Title: CIB1 – Calcium and integrin-binding protein 1 in Bos taurus

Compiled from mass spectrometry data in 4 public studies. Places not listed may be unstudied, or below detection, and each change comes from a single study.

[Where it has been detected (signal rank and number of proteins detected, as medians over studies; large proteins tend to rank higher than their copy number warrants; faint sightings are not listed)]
• milk somatic cells  no. 880 of 1500 (1 study)
• testis  no. 2100 of 4400 (1 study)

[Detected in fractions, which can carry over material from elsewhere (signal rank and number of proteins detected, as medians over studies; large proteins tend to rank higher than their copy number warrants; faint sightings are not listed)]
• milk, extracellular vesicles  no. 86 of 500 (2 studies, 39 to 130)